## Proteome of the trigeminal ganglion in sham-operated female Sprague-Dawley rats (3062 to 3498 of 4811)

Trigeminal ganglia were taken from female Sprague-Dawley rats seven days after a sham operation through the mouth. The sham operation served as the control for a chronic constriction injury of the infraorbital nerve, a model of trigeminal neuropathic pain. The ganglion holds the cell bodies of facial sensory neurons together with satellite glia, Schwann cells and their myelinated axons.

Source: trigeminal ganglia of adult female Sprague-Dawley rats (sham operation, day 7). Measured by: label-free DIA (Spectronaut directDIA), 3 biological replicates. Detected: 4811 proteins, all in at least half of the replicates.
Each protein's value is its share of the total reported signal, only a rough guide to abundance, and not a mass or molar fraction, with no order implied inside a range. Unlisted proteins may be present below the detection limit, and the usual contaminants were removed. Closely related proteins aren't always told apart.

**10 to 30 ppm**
A0A0G2JUJ9
A0A0G2K1N9
A0A0G2K9T9
A0A8I5ZM67
A0A8I5ZU99
A0A8I5ZV66
A0A8I5ZYV4
A0A8J8YRV3
Abcb8, Mitochondrial potassium channel ATP-binding subunit
Abhd10, Palmitoyl-protein thioesterase ABHD10, mitochondrial
Abraxas2, Abraxas 2, BRISC complex subunit
Adh1, Alcohol dehydrogenase 1
Adsl, Adenylosuccinate lyase
Aebp1, Adipocyte enhancer-binding protein 1
Ago2, Protein argonaute-2
Aimp2, Aminoacyl tRNA synthase complex-interacting multifunctional protein 2
Akr1c9, 3-alpha-hydroxysteroid dehydrogenase
Aldh3a1, Aldehyde dehydrogenase, dimeric NADP-preferring
Alg11, GDP-Man:Man(3)GlcNAc(2)-PP-Dol alpha-1,2-mannosyltransferase
Alg5, Dolichyl-phosphate beta-glucosyltransferase
Alg9, Mannosyltransferase
Als2, Alsin
Amacr, Alpha-methylacyl-CoA racemase
Amfr, E3 ubiquitin-protein ligase AMFR
Ankrd13a, Ankyrin repeat domain 13a
Ano6, Anoctamin
Ap3s1, Adaptor related protein complex 3 subunit sigma 1
Apbb1, Amyloid beta precursor protein binding family B member 1
Araf, Serine/threonine-protein kinase A-Raf
Arfgap1, ADP-ribosylation factor GTPase-activating protein 1
Arfgef3, ARFGEF family member 3
Arg2, Arginase-2, mitochondrial
Arhgap1, Rho GTPase activating protein 1
Arhgef17, Rho guanine nucleotide exchange factor 17
Arih1, RBR-type E3 ubiquitin transferase
Armcx3, Armadillo repeat-containing X-linked protein 3
Armt1, Damage-control phosphatase ARMT1
Arpc1b, Actin-related protein 2/3 complex subunit 1B
Asap2, ArfGAP with SH3 domain, ankyrin repeat and PH domain 2
Aspscr1, ASPSCR1 tether for SLC2A4, UBX domain containing
Ate1, Arginyl-tRNA--protein transferase 1
Atg7, Ubiquitin-like modifier-activating enzyme ATG7
Atp13a1, Endoplasmic reticulum transmembrane helix translocase
Atp6v1g2, V-type proton ATPase subunit G
B2RYN3
Baiap2, BAR/IMD domain-containing adapter protein 2
Banf1, Barrier-to-autointegration factor
Bcl2l1, Bcl-2-like protein 1
Bcs1l, Mitochondrial chaperone BCS1
Bicd2, BICD cargo adaptor 2
Bnip1, Vesicle transport protein SEC20
Bola2l2, BolA-like protein 2
Borcs6, BLOC-1-related complex subunit 6
Bphl, Biphenyl hydrolase like
Brap, BRCA1-associated protein
C1h19orf12, Similar to human chromosome 19 open reading frame 12
C2cd5, C2 domain-containing protein 5
C8a, Complement C8 alpha chain
Ca13, Carbonic anhydrase
Cacna2d2, Voltage-dependent calcium channel subunit alpha-2/delta-2
Cacnb3, Voltage-dependent L-type calcium channel subunit beta-3
Camsap2, Calmodulin-regulated spectrin-associated protein 2
Capn7, Calpain-7
Cars2, cysteine--tRNA ligase
Casp9, Caspase-9
Ccdc25, Coiled-coil domain-containing protein 25
Cdc16, CDC16 cell division cycle 16 homolog (S. cerevisiae)
Cdc23, Cell division cycle protein 23 homolog
Cdc5l, Cell division cycle 5-like protein
Cdh19, Cadherin 19
Cdh5, Cadherin-5
Cdv3, Protein CDV3 homolog
Celf1, CUGBP Elav-like family member 1
Cetn2, Centrin 2
Cfap410, Cilia- and flagella-associated protein 410
Cfdp1, Craniofacial development protein 1
Cfi, Complement factor I
Chd4, Chromodomain helicase DNA binding protein 4
Chm, Rab proteins geranylgeranyltransferase component A 1
Ciao3, Cytosolic iron-sulfur assembly component 3
Clcn2, Chloride channel protein 2
Clip3, CAP-GLY domain containing linker protein 3
Clpb, ClpB family mitochondrial disaggregase
Clpp, ATP-dependent Clp protease proteolytic subunit
Clpx, ATP-dependent clpX-like chaperone, mitochondrial
Clstn1, Calsyntenin-1
Cnot1, CCR4-NOT transcription complex subunit 1
Commd7, COMM domain containing 7
Coq6, Ubiquinone biosynthesis monooxygenase COQ6, mitochondrial
Crppa, D-ribitol-5-phosphate cytidylyltransferase
Crtc1, CREB-regulated transcription coactivator 1
Cryzl1, Crystallin zeta like 1
Csnk2a2, Casein kinase II subunit alpha
Ctnnd2, Catenin delta 2
Cul4b, Cullin-4B
Cybc1, Cytochrome b-245 chaperone 1
D3ZZ21
Dap3, Small ribosomal subunit protein mS29
Dazap1, DAZ associated protein 1
Dcp1a, 5'-(N(7)-methylguanosine 5'-triphospho)-[mRNA] hydrolase
Ddx23, RNA helicase
Ddx46, Probable ATP-dependent RNA helicase DDX46
Dgkh, Diacylglycerol kinase
Dhx29, ATP-dependent RNA helicase DHX29
Dkc1, H/ACA ribonucleoprotein complex subunit DKC1
Dnajc8, DnaJ homolog subfamily C member 8
Dpm3, Dolichol-phosphate mannosyltransferase subunit 3
Dpp10, Inactive dipeptidyl peptidase 10
Dut, Deoxyuridine 5'-triphosphate nucleotidohydrolase
Ecm1, Extracellular matrix protein 1
Edf1, Endothelial differentiation-related factor 1
Edil3, EGF like repeats and discoidin domains 3
Efhd1, EF-hand domain family, member D1
Efr3a, Protein EFR3 homolog A
Eif2ak2, Interferon-induced, double-stranded RNA-activated protein kinase
Eif2b2, Translation initiation factor eIF2B subunit beta
Elmod2, ELMO domain containing 2
Elp2, Elongator complex protein 2
Endog, Endonuclease
Enpep, Glutamyl aminopeptidase
Entpd5, Ectonucleoside triphosphate diphosphohydrolase 5
Erc1, ELKS/RAB6-interacting/CAST family member 1
Exoc6b, Exocyst complex component
F13a1, Coagulation factor XIII A chain
Fam114a1, Family with sequence similarity 114, member A1
Fam120b, Constitutive coactivator of peroxisome proliferator-activated receptor gamma
Fam120c, Family with sequence similarity 120 member C
Fam91a1, Fam91a1 protein
Fbxo6, F-box only protein 6
Fgf13, Fibroblast growth factor 13
Frrs1l, DOMON domain-containing protein FRRS1L
Fut8, Alpha-(1,6)-fucosyltransferase
Fxn, Frataxin, mitochondrial
G3V7H4
Gale, UDP-glucose 4-epimerase
Galns, N-acetylgalactosamine-6-sulfatase
Gar1, H/ACA ribonucleoprotein complex subunit 1
Gas2, Growth arrest-specific protein 2
Gfpt1, Glutamine--fructose-6-phosphate aminotransferase [isomerizing] 1
Gga2, Golgi associated, gamma adaptin ear containing, ARF binding protein 2
Gng5, Guanine nucleotide-binding protein G(I)/G(S)/G(O) subunit gamma-5
Gnpat, Dihydroxyacetone phosphate acyltransferase
Golga3, Golgin A3
Gpx3, Glutathione peroxidase 3
Gpx8, Glutathione peroxidase
Gsdme, Gasdermin E
Gskip, GSK3B-interacting protein
Hacd2, Very-long-chain (3R)-3-hydroxyacyl-CoA dehydratase
Hlcs, Holocarboxylase synthetase
Hook3, Protein Hook homolog 3
Hscb, HscB mitochondrial iron-sulfur cluster co-chaperone
Hspb6, Heat shock protein beta-6
Htra1, Serine protease HTRA1
Ibsp, Integrin-binding sialoprotein
Ift22, Intraflagellar transport protein 22 homolog
Ik, Protein Red
Il33, Interleukin-33
Impa2, Inositol monophosphatase 2
Inpp5f, Inositol polyphosphate-5-phosphatase F
Inpp5j, Phosphatidylinositol 4,5-bisphosphate 5-phosphatase A
Inppl1, Phosphatidylinositol 3,4,5-trisphosphate 5-phosphatase 2
Itgam, Integrin subunit alpha D
Itm2b, Integral membrane protein 2B
Itpr1, Inositol 1,4,5-trisphosphate-gated calcium channel ITPR1
Jak1, Tyrosine-protein kinase
Katnb1, Katanin p80 WD40 repeat-containing subunit B1
Kcna2, Potassium voltage-gated channel subfamily A member 2
Kcnc3, Potassium voltage-gated channel subfamily C member 3
Kif3b, Kinesin-like protein
Kifbp, KIF-binding protein
Klk6, Kallikrein related-peptidase 6
Krt8, Keratin, type II cytoskeletal 8
L1cam, Neural cell adhesion molecule L1
Lacc1, Laccase domain containing 1
Lactb, Serine beta-lactamase-like protein LACTB, mitochondrial
Lamtor5, Ragulator complex protein LAMTOR5
Lancl3, LanC-like protein 3
Larp6, La ribonucleoprotein 6, translational regulator
Larp7, La-related protein 7
Lbr, Delta(14)-sterol reductase LBR
Lclat1, Lysocardiolipin acyltransferase 1
Lima1, LIM domain and actin-binding protein 1
Limk1, LIM domain kinase 1
Lipe, Hormone-sensitive lipase
Lpcat2, Lysophosphatidylcholine acyltransferase 2
Lrch1, Leucine rich repeats and calponin homology domain containing 1
Lrpap1, Alpha-2-macroglobulin receptor-associated protein
Lrrc4b, Leucine-rich repeat-containing protein 4B
Lsp1, Lymphocyte-specific protein 1
Mamdc2, MAM domain-containing protein 2
Man1b1, Endoplasmic reticulum mannosyl-oligosaccharide 1,2-alpha-mannosidase
Man2b1, Alpha-mannosidase
Map2k7, Dual specificity mitogen-activated protein kinase kinase 7
Map7, Microtubule-associated protein 7
Mark2, Serine/threonine-protein kinase MARK2
Mast1, Microtubule-associated serine/threonine-protein kinase 1
Mboat7, Leukocyte receptor cluster member 4
Mcee, Methylmalonyl CoA epimerase
Mcrip1, Mapk-regulated corepressor-interacting protein 1
Meak7, MTOR-associated protein MEAK7
Mecr, Enoyl-[acyl-carrier-protein] reductase, mitochondrial
Mgrn1, E3 ubiquitin-protein ligase MGRN1
Mindy1, Ubiquitin carboxyl-terminal hydrolase MINDY-1
Mmab, Metabolism of cobalamin associated B
Mpdz, Multiple PDZ domain protein
Mrpl37, Large ribosomal subunit protein mL37
Mrps22, Mitochondrial ribosomal protein S22
Mta1, Metastasis-associated protein MTA1
Mtmr10, Myotubularin related protein 10
Mug6, C3 and PZP-like, alpha-2-macroglobulin domain containing 8
Mvb12a, Multivesicular body subunit 12A
Myg1, MYG1 exonuclease
Myoc, Myocilin
Naa50, N-alpha-acetyltransferase 50
Naprt, Nicotinate phosphoribosyltransferase
Nars2, asparagine--tRNA ligase
Nav1, Neuron navigator 1
Nbas, NBAS subunit of NRZ tethering complex
Ndufaf3, NADH dehydrogenase [ubiquinone] 1 alpha subcomplex assembly factor 3
Necab1, N-terminal EF-hand calcium-binding protein 1
Nectin2, Nectin cell adhesion molecule 2
Neo1, Neogenin
Nif3l1, NIF3-like protein 1
Nipa1, NIPA magnesium transporter 1
Nos1, Nitric oxide synthase 1
Nqo2, Ribosyldihydronicotinamide dehydrogenase [quinone]
Ntrk2, BDNF/NT-3 growth factors receptor
Nubp2, Cytosolic Fe-S cluster assembly factor NUBP2
Nubpl, NUBP iron-sulfur cluster assembly factor like
Nucks1, Nuclear ubiquitous casein and cyclin-dependent kinase substrate 1
Nudcd1, NudC domain-containing protein 1
Nudcd3, NudC domain containing 3
Nudt19, Acyl-coenzyme A diphosphatase NUDT19
Nudt21, Cleavage and polyadenylation specificity factor subunit 5
Numbl, Numb-like protein
Nup107, Nuclear pore complex protein Nup107
Nup210, Nuclear pore membrane glycoprotein 210
Nup43, LOC683983 protein
Nup98, Nuclear pore complex protein Nup98-Nup96
Ogfr, Opioid growth factor receptor
Olfml1, Olfactomedin-like protein 1
Orm1, Alpha-1-acid glycoprotein
Ormdl3, ORM1-like protein 3
Osbpl6, Oxysterol-binding protein
Oscp1, Protein OSCP1
Otulin, ubiquitinyl hydrolase 1
Oxsm, 3-oxoacyl-[acyl-carrier-protein] synthase, mitochondrial
P16391, RT1 class I histocompatibility antigen, AA alpha chain
Palld, Palladin
Pbld, Phenazine biosynthesis-like domain-containing protein
Pbxip1, Pre-B-cell leukemia transcription factor-interacting protein 1
Pcbd1, Pterin-4-alpha-carbinolamine dehydratase
Pcnp, PEST proteolytic signal-containing nuclear protein
Pcolce, Procollagen C-endopeptidase enhancer 1
Pdcd2l, Programmed cell death 2-like
Pde12, 2',5'-phosphodiesterase 12
Pds5b, Sister chromatid cohesion protein PDS5 homolog B
Pex19, Peroxisomal biogenesis factor 19
Pfkfb2, 6-phosphofructo-2-kinase/fructose-2,6-bisphosphatase 2
Pgpep1, Pyroglutamyl-peptidase 1
Phactr1, Phosphatase and actin regulator
Phaf1, Phagosome assembly factor 1
Phlda3, Pleckstrin homology-like domain family A member 3
Pi4k2a, Phosphatidylinositol 4-kinase type 2-alpha
Pigk, GPI-anchor transamidase
Pik3ca, Phosphatidylinositol 4,5-bisphosphate 3-kinase catalytic subunit alpha isoform
Pik3cb, Phosphatidylinositol 4,5-bisphosphate 3-kinase catalytic subunit beta isoform
Pip5k1a, Phosphatidylinositol 4-phosphate 5-kinase type-1 alpha
Pitpnm2, Phosphatidylinositol transfer protein, membrane-associated 2
Pkn1, Serine/threonine-protein kinase N1
Plcxd3, Phosphatidylinositol-specific phospholipase C, X domain containing 3
Plin4, Perilipin 4
Plxna1, Plexin-A1
Pnkd, Probable thioesterase PNKD
Pnpt1, polyribonucleotide nucleotidyltransferase
Poglut3, Protein O-glucosyltransferase 3
Polr2e, DNA-directed RNA polymerases I, II, and III subunit RPABC1
Ppfia1, PTPRF interacting protein alpha 1
Ppfibp1, PPFIA binding protein 1
Ppif, Peptidyl-prolyl cis-trans isomerase F, mitochondrial
Ppm1e, Protein phosphatase 1E
Ppp1r12c, Protein phosphatase 1 regulatory subunit
Ppp1r21, Protein phosphatase 1 regulatory subunit 21
Ppp2r2d, Serine/threonine-protein phosphatase 2A 55 kDa regulatory subunit B
Ppp6c, Serine/threonine-protein phosphatase 6 catalytic subunit
Prkar2b, cAMP-dependent protein kinase type II-beta regulatory subunit
Prkcq, Protein kinase C theta type
Prpf6, Pre-mRNA-processing factor 6
Prrc2a, Protein PRRC2A
Psd3, Pleckstrin and Sec7 domain containing 3
Psmb8, Proteasome subunit beta type-8
Ptdss2, Phosphatidylserine synthase 2
Ptgis, Prostacyclin synthase
Ptgr1, Prostaglandin reductase 1
Ptp4a1, Protein tyrosine phosphatase type IVA 1
Ptp4a2, Protein tyrosine phosphatase type IVA 2
Ptpre, Receptor-type tyrosine-protein phosphatase epsilon
Pym1, PYM homolog 1, exon junction complex associated factor
Rab24, RAB24, member RAS oncogene family
Rab28, Ras-related protein Rab-28
Rab30, RAB30, member RAS onco family
Rab8a, Ras-related protein Rab-8A
Rab9a, Ras-related protein Rab-9A
Rad21, RAD21 cohesin complex component
Rai14, Ankycorbin
Ralbp1, RalA binding protein 1
Ralgapb, Ral GTPase activating protein non-catalytic subunit beta
Ranbp3, Ran-binding protein 3
Rasal2, RAS protein activator like 2
Rbfox2, RNA binding protein fox-1 homolog 2
Rbmx, RNA-binding motif protein, X chromosome
Rcan2, Calcipressin-2
Rdh14, Retinol dehydrogenase 14
Reep3, Receptor accessory protein 3
Ret, Proto-oncogene tyrosine-protein kinase receptor Ret
Rftn1, Raftlin lipid raft linker 1
Rhot2, Mitochondrial Rho GTPase 2
Ric8b, Chaperone Ric-8B
Rig1, RNA helicase
Ripor1, Rho family-interacting cell polarization regulator 1
Rmc1, Regulator of MON1-CCZ1
Rmdn1, Regulator of microtubule dynamics protein 1
Rnd2, Rho family GTPase 2
Ro60, RNA-binding protein RO60
Rpl24, Large ribosomal subunit protein eL24
Rufy1, RUN and FYVE domain-containing protein 1
S100a3, Protein S100-A3
Samd9l, Sterile alpha motif domain containing 9 like
Sat2, Spermidine/spermine N1-acetyltransferase family member 2
Sbf2, SET binding factor 2
Scamp2, Secretory carrier-associated membrane protein
Scg3, Secretogranin-3
Sdhc, Succinate dehydrogenase cytochrome b560 subunit, mitochondrial
Sdsl, Serine dehydratase-like
Sec24b, SEC24 homolog B, COPII coat complex component
Seh1l, Nucleoporin SEH1
Sel1l, Protein sel-1 homolog 1
Selenos, Selenoprotein S
Sema4c, Semaphorin 4C
Sgip1, SH3-containing GRB2-like protein 3-interacting protein 1
Shoc2, Leucine-rich repeat protein SHOC-2
Sigmar1, Sigma non-opioid intracellular receptor 1
Slc12a4, Solute carrier family 12 member 4
Slc24a2, Sodium/potassium/calcium exchanger 2
Slc25a29, Mitochondrial basic amino acids transporter
Slc27a3, long-chain-fatty-acid--CoA ligase
Slc6a5, Sodium- and chloride-dependent glycine transporter 2
Slc7a11, Solute carrier family 7 member 11
Slmap, Sarcolemmal membrane-associated protein
Smarca4, SWI/SNF-related matrix-associated actin-dependent regulator of chromatin subfamily A member 4
Smarca5, SWI/SNF related, matrix associated, actin dependent regulator of chromatin, subfamily a, member 5
Snapin, SNARE-associated protein Snapin
Snx15, Sorting nexin-15
Specc1, Sperm antigen with calponin homology and coiled-coil domains 1
Spp1, Osteopontin
Spryd7, SPRY domain-containing protein 7
Sqstm1, Sequestosome-1
Srgap2, SLIT-ROBO Rho GTPase-activating protein 2
Srp54, Signal recognition particle subunit SRP54
Stard3nl, STARD3 N-terminal like
Stat5b, Signal transducer and activator of transcription
Stau1, Double-stranded RNA-binding protein Staufen homolog 1
Stk10, Serine/threonine-protein kinase 10
Stk4, Serine/threonine kinase 4
Strip1, Striatin-interacting protein 1
Stx17, Syntaxin-17
Stxbp5, Syntaxin-binding protein 5
Supt16h, FACT complex subunit
Supv3l1, ATP-dependent RNA helicase SUPV3L1, mitochondrial
Surf4, Surfeit locus protein 1
Synj2, Synaptojanin-2
Sys1, Dysbindin domain-containing protein 2
Tab1, TGF-beta activated kinase 1/MAP3K7 binding protein 1
Tanc1, Protein TANC2
Taok1, non-specific serine/threonine protein kinase
Taok2, Serine/threonine-protein kinase TAO2
Tars2, Threonine--tRNA ligase, mitochondrial
Tbc1d22a, TBC1 domain family, member 22a
Tbl2, Transducin beta-like protein 2
Tesc, Calcineurin B homologous protein 3
Thsd7a, Thrombospondin type-1 domain-containing protein 7A
Thumpd1, THUMP domain-containing protein 1
Tial1, Tia1 cytotoxic granule-associated RNA binding protein-like 1
Timm8b, Mitochondrial import inner membrane translocase subunit Tim8 B
Timm9, Mitochondrial import inner membrane translocase subunit Tim9
Tinagl1, Tubulointerstitial nephritis antigen-like
Tk2, Thymidine kinase 2, mitochondrial
Tmcc3, Transmembrane and coiled-coil domain family 3
Tmed4, Transmembrane p24 trafficking protein 4
Tmem151a, Transmembrane protein 151A
Tmem87a, Transmembrane protein 87A
Tmlhe, Trimethyllysine dioxygenase, mitochondrial
Tnik, non-specific serine/threonine protein kinase
Tnpo3, Transportin 3
Trappc1, Trafficking protein particle complex subunit 1
Trappc10, Trafficking protein particle complex subunit 10
Trappc11, Trafficking protein particle complex subunit 11
Trappc12, Trafficking protein particle complex subunit 12
Trim25, E3 ubiquitin/ISG15 ligase TRIM25
Trpm3, Transient receptor potential cation channel subfamily M member 3
Tsc2, Tuberin
Tsc22d2, TSC22 domain family, member 2
Ttc39b, Tetratricopeptide repeat protein 39B
U2af1, U2 small nuclear RNA auxiliary factor 1
Uaca, Uveal autoantigen with coiled-coil domains and ankyrin repeats
Ubac1, Ubiquitin-associated domain-containing protein 1
Ubap1, Ubiquitin-associated protein 1
Ubap2, Ubiquitin-associated protein 2
Ubap2l, Ubiquitin associated protein 2-like
Ube2j1, Ubiquitin-conjugating enzyme E2, J1
Ube2r2, Ubiquitin-conjugating enzyme E2R 2
Ubl7, Ubiquitin-like 7
Unc45a, Protein unc-45 homolog A
Usp19, Ubiquitin carboxyl-terminal hydrolase 19
Vamp5, Vesicle-associated membrane protein 5
Vmp1, Vacuole membrane protein 1
Vps16, Vacuolar protein sorting-associated protein 16 homolog
Vps33b, Vacuolar protein sorting-associated protein 33B
Vps35l, VPS35 endosomal protein-sorting factor-like
Vps39, VPS39 subunit of HOPS complex
Vps50, Syndetin
Vps51, Vacuolar protein sorting-associated protein 51 homolog
Vps53, Vacuolar protein sorting-associated protein 53 homolog
Vti1b, Vesicle transport through interaction with t-SNAREs homolog 1B
Wasf1, Actin-binding protein WASF1
Washc2, WASH complex subunit 2
Wdr20, WD repeat domain 20
Wdr45, WD repeat domain phosphoinositide-interacting protein 4
Wdr47, WD repeat domain 47
Wdr5, WD repeat-containing protein 5
Wwox, WW domain-containing oxidoreductase
Yif1b, Protein YIF1B
Yipf4, Protein YIPF4
Ythdf1, YTH domain-containing family protein
Zdhhc20, Palmitoyltransferase
Zeb2, Zinc finger E-box-binding homeobox 2
Zzef1, Zinc finger ZZ-type and EF-hand domain containing 1